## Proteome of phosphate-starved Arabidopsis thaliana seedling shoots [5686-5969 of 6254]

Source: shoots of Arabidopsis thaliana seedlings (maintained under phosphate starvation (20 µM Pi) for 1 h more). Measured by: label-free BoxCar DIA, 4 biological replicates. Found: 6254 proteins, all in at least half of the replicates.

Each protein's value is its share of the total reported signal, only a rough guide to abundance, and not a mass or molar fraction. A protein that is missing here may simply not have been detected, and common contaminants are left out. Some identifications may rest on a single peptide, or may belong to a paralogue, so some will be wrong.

| rank | gene name | accession | description | amount (ppm) |
| --- | --- | --- | --- | --- |
| 5686 | AT1G64370.1 | AT1G64370.1 |  | 2.1 |
| 5687 | At5g55140 | AT5G55140 | Large ribosomal subunit protein uL30m | 2.1 |
| 5688 | PUP18 | Q9C508 | Probable purine permease 18 | 2.1 |
| 5689 | CUT1 | Q9XF43 | 3-ketoacyl-CoA synthase 6 | 2.1 |
| 5690 | LWD1 | Q9LPV9 | WD repeat-containing protein LWD1 | 2.1 |
| 5691 | AT5G51350.1 | AT5G51350.1 |  | 2.1 |
| 5692 | ESD4 | Q94F30 | Ubiquitin-like-specific protease ESD4 | 2.1 |
| 5693 | AVT1C | F4IUW3 | Amino acid transporter AVT1C | 2.1 |
| 5694 | LIP1 | Q9C5J9 | Small GTPase LIP1 | 2.1 |
| 5695 | SHM7 | Q84WV0 | Serine hydroxymethyltransferase 7 | 2.1 |
| 5696 | At5g55670 | AT5G55670 | (thale cress) hypothetical protein | 2.1 |
| 5697 | SAG21 | Q93WF6 | Protein SENESCENCE-ASSOCIATED GENE 21, mitochondrial | 2.1 |
| 5698 | DRP1B | Q84XF3 | Phragmoplastin DRP1B | 2.1 |
| 5699 | AT4G15820.1 | AT4G15820.1 |  | 2.1 |
| 5700 | At1g16270 | AT1G16270 | Putative Ser/Thr protein kinase | 2.1 |
| 5701 | WLIN2A | O04193 | LIM domain-containing protein WLIM2a | 2.1 |
| 5702 | IMPDH | P47996 | Inosine-5'-monophosphate dehydrogenase 1 | 2 |
| 5703 | At1g24300 | AT1G24300 | GYF domain-containing protein | 2 |
| 5704 | DIR13 | Q9T017 | Dirigent protein 13 | 2 |
| 5705 | IQM3 | Q9LFA4 | IQ domain-containing protein IQM3 | 2 |
| 5706 | ALT3 | Q8W583 | Acyl-acyl carrier protein thioesterase ATL3, chloroplastic | 2 |
| 5707 | UGLYAH | Q8GXV5 | (S)-ureidoglycine aminohydrolase | 2 |
| 5708 | ATG13B | F4J8V5 | Autophagy-related protein 13b | 2 |
| 5709 | MLP165 | Q9C7I7 | MLP-like protein 165 | 2 |
| 5710 | CYP71B3 | O65785 | Cytochrome P450 71B3 | 2 |
| 5711 | AT4G30720.1 | AT4G30720.1 |  | 2 |
| 5712 | CUL2 | Q9SRZ0 | Cullin-2 | 2 |
| 5713 | At4g19450 | AT4G19450 | Major facilitator superfamily protein | 2 |
| 5714 | psaD1 | Q9S7H1 | Photosystem I reaction center subunit II-1, chloroplastic | 2 |
| 5715 | GCL1 | Q9FJN7 | LanC-like protein GCL1 | 2 |
| 5716 | SYCO | F4IPY2 | Cysteine--tRNA ligase, chloroplastic/mitochondrial | 2 |
| 5717 | TBL14 | Q0WPS0 | Protein trichome birefringence-like 14 | 2 |
| 5718 | MTERF5 | F4JVI3 | Transcription termination factor MTERF5, chloroplastic | 2 |
| 5719 | PP2A15 | Q9LF92 | F-box protein PP2-A15 | 2 |
| 5720 | PXG3 | O22788 | Probable peroxygenase 3 | 2 |
| 5721 | ATI1 | O82775 | ATG8-interacting protein 1 | 1.9 |
| 5722 | LON2 | O64948 | Lon protease homolog 2, peroxisomal | 1.9 |
| 5723 | At2g20280 | Q9SK74 | Zinc finger CCCH domain-containing protein 21 | 1.9 |
| 5724 | At1g59600 | AT1G59600 | ZCW7 | 1.9 |
| 5725 | CLPS3 | Q9SR06 | Protein CLP1 homolog | 1.9 |
| 5726 | XPD | Q8W4M7 | General transcription and DNA repair factor IIH helicase subunit XPD | 1.9 |
| 5727 | At3g32090 | AT3G32090 | WRKY family transcription factor | 1.9 |
| 5728 | At3g53390 | AT3G53390 | Transducin/WD40 repeat-like superfamily protein | 1.9 |
| 5729 | At1g77670 | AT1G77670 | At1g77670 | 1.9 |
| 5730 | ALIS3 | Q9SLK2 | ALA-interacting subunit 3 | 1.9 |
| 5731 | At4g01350 | AT4G01350 | Putative CHP-rich zinc finger protein | 1.9 |
| 5732 | B3GALT5/GALT31A/B3GALT8/… | Q9LM60 | Probable beta-1,3-galactosyltransferase 5 | 1.9 |
| 5733 | KIP | Q6IMT0 | Protein KINKY POLLEN | 1.9 |
| 5734 | NLE1 | Q9FLX9 | Notchless protein homolog | 1.9 |
| 5735 | AT3G24420.1 | AT3G24420.1 |  | 1.9 |
| 5736 | TSC10A | Q0WRJ2 | 3-dehydrosphinganine reductase TSC10A | 1.9 |
| 5737 | PUR3 | P52422 | Phosphoribosylglycinamide formyltransferase, chloroplastic | 1.9 |
| 5738 | VHA-G1 | O82628 | V-type proton ATPase subunit G1 | 1.9 |
| 5739 | AT3G56010.1 | AT3G56010.1 |  | 1.9 |
| 5740 | RFS1 | Q84VX0 | Probable galactinol--sucrose galactosyltransferase 1 | 1.9 |
| 5741 | MAD1 | Q9LTY1 | Mitotic spindle checkpoint protein MAD1 | 1.9 |
| 5742 | RPL31C | P51420 | Large ribosomal subunit protein eL31x | 1.9 |
| 5743 | At2g01070 | AT2G01070 | Lung seven transmembrane receptor family protein | 1.9 |
| 5744 | SCPL3 | Q9CAU1 | Serine carboxypeptidase-like 3 | 1.9 |
| 5745 | NHL10 | Q9SJ52 | NDR1/HIN1-like protein 10 | 1.8 |
| 5746 | AT5G06260.1 | AT5G06260.1 |  | 1.8 |
| 5747 | RBP47A | F4I3B3 | Polyadenylate-binding protein RBP47A | 1.8 |
| 5748 | AT3G61980.1 | AT3G61980.1 |  | 1.8 |
| 5749 | At3g15650 | AT3G15650 | Alpha/beta-Hydrolases superfamily protein | 1.8 |
| 5750 | CCB1 | Q9LSE4 | Protein COFACTOR ASSEMBLY OF COMPLEX C SUBUNIT B CCB1, chloroplastic | 1.8 |
| 5751 | AT5G08450.1 | AT5G08450.1 |  | 1.8 |
| 5752 | NIP1-1 | Q8VZW1 | Aquaporin NIP1-1 | 1.8 |
| 5753 | SRF6 | Q9C8M9 | Protein STRUBBELIG-RECEPTOR FAMILY 6 | 1.8 |
| 5754 | ADT3 | Q9ZUY3 | Arogenate dehydratase 3, chloroplastic | 1.8 |
| 5755 | At2g39750 | O22285 | Probable methyltransferase PMT11 | 1.8 |
| 5756 | AT5G50310.1 | AT5G50310.1 |  | 1.8 |
| 5757 | At2g16460 | AT2G16460 | Uncharacterized protein | 1.8 |
| 5758 | KAI2 | Q9SZU7 | Probable esterase KAI2 | 1.8 |
| 5759 | SLP2 | Q944L7 | Shewanella-like protein phosphatase 2 | 1.8 |
| 5760 | At1g47820 | AT1G47820 | (thale cress) hypothetical protein | 1.8 |
| 5761 | SEC23G | Q84WI4 | Protein transport protein SEC23 G | 1.8 |
| 5762 | RABA1B | Q39222 | Ras-related protein RABA1b | 1.8 |
| 5763 | AGD6 | Q9M354 | Probable ADP-ribosylation factor GTPase-activating protein AGD6 | 1.8 |
| 5764 | At1g33040 | Q8LGC6 | Nascent polypeptide-associated complex subunit alpha-like protein 5 | 1.7 |
| 5765 | At5g63280 | AT5G63280 | (thale cress) hypothetical protein | 1.7 |
| 5766 | At1g08160 | Q8VZ13 | Uncharacterized protein At1g08160 | 1.7 |
| 5767 | DGK7/DGK4 | F4JQ95 | Diacylglycerol kinase 7 | 1.7 |
| 5768 | PBC2 | O81153 | Proteasome subunit beta type-3-B | 1.7 |
| 5769 | FTSH4 | O80983 | ATP-dependent zinc metalloprotease FTSH 4, mitochondrial | 1.7 |
| 5770 | ABCB26 | Q8RY46 | ABC transporter B family member 26, chloroplastic | 1.7 |
| 5771 | TIF3B1 | Q9C5Z1 | Eukaryotic translation initiation factor 3 subunit B | 1.7 |
| 5772 | UGT72E2 | Q9LVR1 | UDP-glycosyltransferase 72E2 | 1.7 |
| 5773 | At2g37540 | AT2G37540 | NAD(P)-binding Rossmann-fold superfamily protein | 1.7 |
| 5774 | At3g04490 | AT3G04490 | Exportin-4 | 1.7 |
| 5775 | UUAT1 | Q9FYE5 | UDP-URONIC ACID TRANSPORTER 1 | 1.7 |
| 5776 | At3g62560 | AT3G62560 | small monomeric GTPase | 1.7 |
| 5777 | At3g11320/At5g05820 | Q5XF09 | Probable sugar phosphate/phosphate translocator At3g11320 | 1.7 |
| 5778 | RTM1 | Q9SE37 | Protein RESTRICTED TEV MOVEMENT 1 | 1.7 |
| 5779 | At4g28990 | AT4G28990 | (thale cress) hypothetical protein | 1.7 |
| 5780 | At4g32390 | Q9SUV2 | Probable sugar phosphate/phosphate translocator At4g32390 | 1.7 |
| 5781 | TIM8 | Q9XGY4 | Mitochondrial import inner membrane translocase subunit TIM8 | 1.7 |
| 5782 | TOL5 | Q9FFQ0 | TOM1-like protein 5 | 1.7 |
| 5783 | RGLG5 | Q8LB88 | E3 ubiquitin-protein ligase RGLG5 | 1.7 |
| 5784 | UAH | Q8VXY9 | Ureidoglycolate hydrolase | 1.7 |
| 5785 | At4g31790 | O81769 | Probable diphthine methyl ester synthase | 1.7 |
| 5786 | At1g08580 | AT1G08580 | (thale cress) hypothetical protein | 1.7 |
| 5787 | SEC23C | Q9SIJ7 | Protein transport protein SEC23 C | 1.7 |
| 5788 | MCM5 | O80786 | DNA replication licensing factor MCM5 | 1.7 |
| 5789 | At1g43690 | AT1G43690 | Uncharacterized protein At1g43690 | 1.7 |
| 5790 | CYP82C2 | O49394 | Xanthotoxin 5-hydroxylase CYP82C2 | 1.7 |
| 5791 | At2g44770 | AT2G44770 | ELMO/CED-12 family protein | 1.7 |
| 5792 | At1g21370 | AT1G21370 | (thale cress) hypothetical protein | 1.7 |
| 5793 | At1g78800 | AT1G78800 | Alpha-1,3/1,6-mannosyltransferase ALG2 | 1.6 |
| 5794 | XBAT35 | Q4FE47 | Putative E3 ubiquitin-protein ligase XBAT35 | 1.6 |
| 5795 | LPAT1 | Q8GXU8 | 1-acyl-sn-glycerol-3-phosphate acyltransferase LPAT1, chloroplastic | 1.6 |
| 5796 | LEA29 | Q9LW12 | Late embryogenesis abundant protein 29 | 1.6 |
| 5797 | At1g80030 | AT1G80030 | AT1G80030 protein | 1.6 |
| 5798 | CYP89A9 | Q9SRQ1 | Cytochrome P450 89A9 | 1.6 |
| 5799 | At3g62280 | Q6NLP7 | GDSL esterase/lipase At3g62280 | 1.6 |
| 5800 | TRO | Q9C8J7 | Protein TRAUCO | 1.6 |
| 5801 | At2g39518 | Q56X75 | CASP-like protein 4D2 | 1.6 |
| 5802 | AT1G67630.1 | AT1G67630.1 |  | 1.6 |
| 5803 | At5g58190 | AT5G58190 | YTH domain-containing family protein | 1.6 |
| 5804 | At2g33840 | Q8S9J2 | Tyrosine--tRNA ligase 1, cytoplasmic | 1.6 |
| 5805 | At5g67130 | Q93XX5 | PI-PLC X domain-containing protein At5g67130 | 1.6 |
| 5806 | At5g39800 | AT5G39800 | (thale cress) hypothetical protein | 1.6 |
| 5807 | At4g22285 | AT4G22285 | Ubiquitin C-terminal hydrolases superfamily protein | 1.6 |
| 5808 | At3g54290 | AT3G54290 | At3g54290 | 1.6 |
| 5809 | CKL3 | Q93Z18 | Casein kinase 1-like protein 3 | 1.6 |
| 5810 | CYP71 | Q8W4D0 | Peptidyl-prolyl cis-trans isomerase CYP71 | 1.6 |
| 5811 | At5g11600 | AT5G11600 | Uncharacterized protein At5g11600 | 1.6 |
| 5812 | AT5G54100.1 | AT5G54100.1 |  | 1.6 |
| 5813 | AHL6 | Q9LVB0 | AT-hook motif nuclear-localized protein 6 | 1.6 |
| 5814 | At3g14780 | AT3G14780 | Callose synthase | 1.6 |
| 5815 | GRXS1 | Q9SA68 | Monothiol glutaredoxin-S1 | 1.6 |
| 5816 | RPS9M | Q8L6Z4 | Small ribosomal subunit protein uS9m | 1.6 |
| 5817 | ZFWD2 | Q9FNZ1 | Zinc finger CCCH domain-containing protein 63 | 1.6 |
| 5818 | ICR2 | Q9ZQC5 | Interactor of constitutive active ROPs 2, chloroplastic | 1.5 |
| 5819 | TYRAAT2 | Q9LMR3 | Arogenate dehydrogenase 2, chloroplastic | 1.5 |
| 5820 | MSSP2 | Q8LPQ8 | Monosaccharide-sensing protein 2 | 1.5 |
| 5821 | At2g19130 | O64477 | G-type lectin S-receptor-like serine/threonine-protein kinase At2g19130 | 1.5 |
| 5822 | RPN5B | Q8VWK0 | 26S proteasome non-ATPase regulatory subunit 12 homolog B | 1.5 |
| 5823 | At1g09480 | AT1G09480 | NAD(P)-binding Rossmann-fold superfamily protein | 1.5 |
| 5824 | At2g05310 | AT2G05310 | Transmembrane protein | 1.5 |
| 5825 | At5g65520 | AT5G65520 | Tetratricopeptide repeat (TPR)-like superfamily protein | 1.5 |
| 5826 | PHOX1 | F4IRM4 | Protein PHOX1 | 1.5 |
| 5827 | SAC8 | Q96328 | Phosphoinositide phosphatase SAC8 | 1.5 |
| 5828 | At4g03120 | Q56XE4 | U1 small nuclear ribonucleoprotein C | 1.5 |
| 5829 | NET4B | Q84VY2 | Protein NETWORKED 4B | 1.5 |
| 5830 | PDF2.5 | Q9FFP8 | Defensin-like protein 6 | 1.5 |
| 5831 | HTD1 | Q9ZUN8 | Protein HEAT STRESS TOLERANT DWD 1 | 1.5 |
| 5832 | At1g14960 | AT1G14960 | (thale cress) hypothetical protein | 1.5 |
| 5833 | BSK8 | Q9FHD7 | Serine/threonine-protein kinase BSK8 | 1.5 |
| 5834 | FKBP53 | Q93ZG9 | Peptidyl-prolyl cis-trans isomerase FKBP53 | 1.5 |
| 5835 | At3g03560 | AT3G03560 | Uncharacterized protein | 1.5 |
| 5836 | TPS22 | Q9LQ27 | Terpenoid synthase 22 | 1.5 |
| 5837 | AT1G34540.1 | AT1G34540.1 |  | 1.5 |
| 5838 | ASE1 | Q9SI61 | Amidophosphoribosyltransferase 1, chloroplastic | 1.5 |
| 5839 | At5g14500 | AT5G14500 | glucose-6-phosphate 1-epimerase | 1.5 |
| 5840 | OL2 | Q42431 | Oleosin 20.3 kDa | 1.5 |
| 5841 | CSP3 | Q94C69 | Cold shock domain-containing protein 3 | 1.4 |
| 5842 | ABCB29 | Q9LZB8 | ABC transporter B family member 29, chloroplastic | 1.4 |
| 5843 | At4g40042 | AT4G40042 | Signal peptidase complex subunit 1 | 1.4 |
| 5844 | PER26 | O22862 | Probable peroxidase 26 | 1.4 |
| 5845 | UXS1 | Q8VZC0 | UDP-glucuronic acid decarboxylase 1 | 1.4 |
| 5846 | At1g03210 | AT1G03210 | Uncharacterized protein | 1.4 |
| 5847 | TIP3-2/TIP3-1 | O22588 | Probable aquaporin TIP3-2 | 1.4 |
| 5848 | AT1G80770.1 | AT1G80770.1 |  | 1.4 |
| 5849 | MMS19 | Q0WVF8 | MMS19 nucleotide excision repair protein homolog | 1.4 |
| 5850 | At4g32920 | AT4G32920 | Uncharacterized protein AT4g32920 | 1.4 |
| 5851 | RPL34C | Q9LJW6 | Large ribosomal subunit protein eL34x | 1.4 |
| 5852 | UEV1C | Q9SJ44 | Ubiquitin-conjugating enzyme E2 variant 1C | 1.4 |
| 5853 | At1g80890 | AT1G80890 | (thale cress) hypothetical protein | 1.4 |
| 5854 | LFG2 | Q9M1V9 | Protein LIFEGUARD 2 | 1.4 |
| 5855 | AHK4 | Q9C5U0 | Histidine kinase 4 | 1.4 |
| 5856 | At5g49930 | AT5G49930 | Uncharacterized protein At5g49930 | 1.4 |
| 5857 | CUL3B | Q9C9L0 | Cullin-3B | 1.4 |
| 5858 | F-ATMBP | Q9SAV1 | Myrosinase-binding protein 2 | 1.4 |
| 5859 | LARP6B | O80567 | La-related protein 6B | 1.4 |
| 5860 | At3g21540 | AT3G21540 | Putative WD-repeat protein | 1.4 |
| 5861 | At5g42470 | AT5G42470 | BRISC and BRCA1-A complex member 2 | 1.3 |
| 5862 | At4g24730 | Q9SB68 | Manganese-dependent ADP-ribose/CDP-alcohol diphosphatase | 1.3 |
| 5863 | At1g14300 | AT1G14300 | Protein HGH1 homolog | 1.3 |
| 5864 | CpNIFS3 | Q3E6S9 | Probable L-cysteine desulfhydrase, chloroplastic | 1.3 |
| 5865 | RFC3 | Q8VXX4 | Replication factor C subunit 3 | 1.3 |
| 5866 | CYCT1-4/CYCT1-5 | Q8GYM6 | Cyclin-T1-4 | 1.3 |
| 5867 | At1g15870 | AT1G15870 | Mitochondrial glycoprotein family protein | 1.3 |
| 5868 | FLS3 | Q9FFQ5 | Flavonol synthase 3 | 1.3 |
| 5869 | RABA5C | P28187 | Ras-related protein RABA5c | 1.3 |
| 5870 | AT4G14000.1 | AT4G14000.1 |  | 1.3 |
| 5871 | At1g16905 | AT1G16905 | (thale cress) hypothetical protein | 1.3 |
| 5872 | RRA1 | Q9C9Q6 | Arabinosyltransferase RRA1 | 1.3 |
| 5873 | At5g10320 | AT5G10320 | ATP synthase subunit B | 1.3 |
| 5874 | AT3G23570.1 | AT3G23570.1 |  | 1.3 |
| 5875 | PER62 | Q9FKA4 | Peroxidase 62 | 1.3 |
| 5876 | PRFB2 | F4I532 | Peptide chain release factor PrfB2, chloroplastic | 1.3 |
| 5877 | At1g27430 | AT1G27430 | GYF domain-containing protein | 1.3 |
| 5878 | RPL31A/RPL31B | Q9SLL7 | Large ribosomal subunit protein eL31z | 1.3 |
| 5879 | ECT1 | Q3MK94 | YTH domain-containing protein ECT1 | 1.3 |
| 5880 | AT4G09630.1 | AT4G09630.1 | Transmembrane protein (DUF616) | 1.3 |
| 5881 | ALB4 | Q9FYL3 | ALBINO3-like protein 1, chloroplastic | 1.3 |
| 5882 | At1g77700 | AT1G77700 | Pathogenesis-related thaumatin superfamily protein | 1.3 |
| 5883 | At3g51130 | Q9SD33 | PHAF1 protein At3g51130 | 1.3 |
| 5884 | PLDALPHA4 | Q9C888 | Phospholipase D alpha 4 | 1.3 |
| 5885 | AT1G48620.1 | AT1G48620.1 |  | 1.2 |
| 5886 | At5g45950 | Q9FJ41 | GDSL esterase/lipase At5g45950 | 1.2 |
| 5887 | CRPK1 | Q93YN1 | Cold-responsive protein kinase 1 | 1.2 |
| 5888 | At5g46230 | AT5G46230 | Uncharacterized protein At5g46230 | 1.2 |
| 5889 | At3g13224 | AT3G13224 | Uncharacterized protein At3g13224 | 1.2 |
| 5890 | EIF4B2 | Q9SAD7 | Eukaryotic translation initiation factor 4B2 | 1.2 |
| 5891 | SWO1 | F4JP43 | Protein SWOLLEN 1 | 1.2 |
| 5892 | At3g48410 | AT3G48410 | Alpha/beta-Hydrolases superfamily protein | 1.2 |
| 5893 | At1g77330 | Q0WPW4 | 1-aminocyclopropane-1-carboxylate oxidase 5 | 1.2 |
| 5894 | AT5G56020.1 | AT5G56020.1 |  | 1.2 |
| 5895 | AT3G53320.1 | AT3G53320.1 |  | 1.2 |
| 5896 | NDA2 | O80874 | Internal alternative NAD(P)H-ubiquinone oxidoreductase A2, mitochondrial | 1.2 |
| 5897 | At2g03690 | Q9ZPR0 | Ubiquinone biosynthesis protein COQ4 homolog, mitochondrial | 1.2 |
| 5898 | REC3 | F4HZK4 | Protein REDUCED CHLOROPLAST COVERAGE 3 | 1.2 |
| 5899 | At5g53620 | AT5G53620 | DUF7725 domain-containing protein | 1.2 |
| 5900 | TIM50 | Q8VYE2 | Mitochondrial import inner membrane translocase subunit TIM50 | 1.2 |
| 5901 | TOM20-4 | P82805 | Mitochondrial import receptor subunit TOM20-4 | 1.2 |
| 5902 | At3g08650 | Q9C9Z1 | Putative zinc transporter At3g08650 | 1.2 |
| 5903 | rpl2-A | P56791 | Large ribosomal subunit protein uL2cz/uL2cy | 1.2 |
| 5904 | CRK27 | O49564 | Cysteine-rich receptor-like protein kinase 27 | 1.2 |
| 5905 | PDF2.1 | Q41914 | Defensin-like protein 4 | 1.2 |
| 5906 | At5g57120 | AT5G57120 | Srp40 C-terminal domain-containing protein | 1.2 |
| 5907 | At4g01450 | Q9M129 | WAT1-related protein At4g01450 | 1.2 |
| 5908 | At1g54730 | Q3ECP7 | Sugar transporter ERD6-like 5 | 1.2 |
| 5909 | PME31 | Q9LVQ0 | Pectinesterase 31 | 1.2 |
| 5910 | At2g17972 | AT2G17972 | Expressed protein | 1.2 |
| 5911 | At3g13060 | AT3G13060 | YTH domain-containing family protein | 1.2 |
| 5912 | AT5G42070.1 | AT5G42070.1 |  | 1.1 |
| 5913 | AT1G51400.1 | AT1G51400.1 |  | 1.1 |
| 5914 | U2A' | P43333 | U2 small nuclear ribonucleoprotein A' | 1.1 |
| 5915 | AT4G23820.1 | AT4G23820.1 |  | 1.1 |
| 5916 | DIM1A | O22268 | Ribosomal RNA small subunit methyltransferase | 1.1 |
| 5917 | At1g09390 | O80522 | GDSL esterase/lipase At1g09390 | 1.1 |
| 5918 | TOPP6 | P48486 | Serine/threonine-protein phosphatase PP1 isozyme 6 | 1.1 |
| 5919 | PCMP-H66 | Q9ZQE5 | Pentatricopeptide repeat-containing protein At2g15690, mitochondrial | 1.1 |
| 5920 | DGK1 | Q39017 | Diacylglycerol kinase 1 | 1.1 |
| 5921 | At3g04470 | AT3G04470 | Uncharacterized protein At3g04470 | 1.1 |
| 5922 | EBS | F4JL28 | Chromatin remodeling protein EBS | 1.1 |
| 5923 | UXS6 | Q9ZV36 | UDP-glucuronic acid decarboxylase 6 | 1.1 |
| 5924 | At4g38370 | AT4G38370 | Phosphoglycerate mutase family protein | 1.1 |
| 5925 | At1g15200 | AT1G15200 | Pinin/SDK/MemA protein domain-containing protein | 1.1 |
| 5926 | At2g02400 | AT2G02400 | NAD(P)-binding Rossmann-fold superfamily protein | 1.1 |
| 5927 | At3g09570 | AT3G09570 | Lung seven transmembrane receptor family protein | 1.1 |
| 5928 | At3g26760 | AT3G26760 | Alcohol dehydrogenase-like protein | 1.1 |
| 5929 | At5g15640 | AT5G15640 | Mitochondrial substrate carrier family protein | 1.1 |
| 5930 | ADS2 | Q9SID2 | Delta-9 acyl-lipid desaturase 2 | 1.1 |
| 5931 | At4g00755 | Q8LG03 | F-box protein At4g00755 | 1.1 |
| 5932 | At2g38840 | AT2G38840 | Putative guanylate binding protein | 1.1 |
| 5933 | At3g57570 | AT3G57570 | ARM repeat superfamily protein | 1.1 |
| 5934 | At1g11330 | Q9SXB8 | G-type lectin S-receptor-like serine/threonine-protein kinase At1g11330 | 1.1 |
| 5935 | At2g15240 | AT2G15240 | At2g15240/F15A23.2 | 1.1 |
| 5936 | AT2G40316.1 | AT2G40316.1 |  | 1.1 |
| 5937 | ERABP1 | P33487 | Auxin-binding protein 1 | 1 |
| 5938 | OVA7 | Q8RWT8 | Serine--tRNA ligase, chloroplastic/mitochondrial | 1 |
| 5939 | JAR1 | Q9SKE2 | Jasmonoyl--L-amino acid synthetase JAR1 | 1 |
| 5940 | KTI7 | Q9M8Y9 | Kunitz trypsin inhibitor 7 | 1 |
| 5941 | RGGA | O23523 | RGG repeats nuclear RNA binding protein A | 1 |
| 5942 | At5g01390 | AT5G01390 | J domain-containing protein | 1 |
| 5943 | At5g52010 | AT5G52010 | C2H2-type domain-containing protein | 1 |
| 5944 | CEL3 | Q9C9H5 | Endoglucanase 9 | 1 |
| 5945 | At4g31570 | AT4G31570 | Nucleoporin | 1 |
| 5946 | CKA2 | Q08466 | Casein kinase II subunit alpha-2 | 1 |
| 5947 | At4g28400 | Q93YW5 | Probable protein phosphatase 2C 58 | 1 |
| 5948 | MCM2 | Q9LPD9 | DNA replication licensing factor MCM2 | 1 |
| 5949 | TAA1 | Q9S7N2 | L-tryptophan--pyruvate aminotransferase 1 | 1 |
| 5950 | At4g12790 | AT4G12790 | GPN-loop GTPase 3 | 1 |
| 5951 | At5g58030 | AT5G58030 | Trafficking protein particle complex subunit | 0.99 |
| 5952 | At1g01630 | AT1G01630 | Putative polyphosphoinositide binding protein | 0.98 |
| 5953 | TET7 | Q9SUD4 | Tetraspanin-7 | 0.98 |
| 5954 | MPK18 | Q9C5C0 | Mitogen-activated protein kinase 18 | 0.98 |
| 5955 | At1g79390 | AT1G79390 | (thale cress) hypothetical protein | 0.98 |
| 5956 | At4g00585 | AT4G00585 | Transmembrane protein | 0.97 |
| 5957 | At2g18360 | AT2G18360 | Alpha/beta-Hydrolases superfamily protein | 0.97 |
| 5958 | At1g79260 | O64527 | Peroxynitrite isomerase Rv2717c | 0.97 |
| 5959 | JAL17 | O80736 | Jacalin-related lectin 17 | 0.96 |
| 5960 | At1g09800 | AT1G09800 | tRNA pseudouridine synthase | 0.96 |
| 5961 | At3g60260 | AT3G60260 | (thale cress) hypothetical protein | 0.95 |
| 5962 | APX6 | Q8GY91 | Putative L-ascorbate peroxidase 6 | 0.95 |
| 5963 | GSH3 | Q9S7A0 | Probable glutamate dehydrogenase 3 | 0.95 |
| 5964 | At4g40050 | AT4G40050 | Signal transducer, putative (DUF3550/UPF0682) | 0.95 |
| 5965 | RPL17B | P51413 | Large ribosomal subunit protein uL22y | 0.95 |
| 5966 | RBL19 | Q8LF05 | Rhomboid-like protein 19 | 0.93 |
| 5967 | HMGB1 | O49595 | High mobility group B protein 1 | 0.93 |
| 5968 | At5g09270 | AT5G09270 | (thale cress) hypothetical protein | 0.93 |
| 5969 | IAR1 | Q9M647 | IAA-alanine resistance protein 1 | 0.92 |